## Virma Vir like m6A methyltransferase associated in Rattus norvegicus

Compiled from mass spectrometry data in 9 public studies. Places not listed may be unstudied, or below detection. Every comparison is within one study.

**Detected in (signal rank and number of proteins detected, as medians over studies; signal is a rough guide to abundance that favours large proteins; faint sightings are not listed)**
heart primordium — no. 2300 of 7200 (1 study)
cultured neuronal cells — no. 2400 of 6300 (1 study)
primitive heart tube — no. 2800 of 7100 (1 study)
testis — no. 2900 of 5600 (1 study)
heart — no. 4100 of 6500 (2 studies, 4000 to 4300)
INS-1E cells — no. 5200 of 10000 (1 study)
NR8383 cells — no. 4100 of 6000 (1 study)
neurointermediate lobe of pituitary — no. 4600 of 7000 (1 study)

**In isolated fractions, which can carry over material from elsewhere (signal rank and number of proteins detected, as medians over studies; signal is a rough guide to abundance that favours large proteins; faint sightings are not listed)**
INS-1E cells, nucleus — no. 1700 of 9300 (1 study)

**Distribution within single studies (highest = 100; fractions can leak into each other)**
fractions of INS-1E cells: nucleus 100, whole 13, membranes 13, cytoplasm 9

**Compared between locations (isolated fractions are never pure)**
cytoplasm vs total lysate [Rattus norvegicus INS-1E cells]: 2.2-fold lower (n=3)
nucleus vs total lysate [Rattus norvegicus INS-1E cells]: 7.1-fold higher (n=3)

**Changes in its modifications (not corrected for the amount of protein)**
S1577 phosphorylation (D3ZKC9): aripiprazole vs untreated [differentiated rat L6 myotubes]: quantified only in aripiprazole (n=4)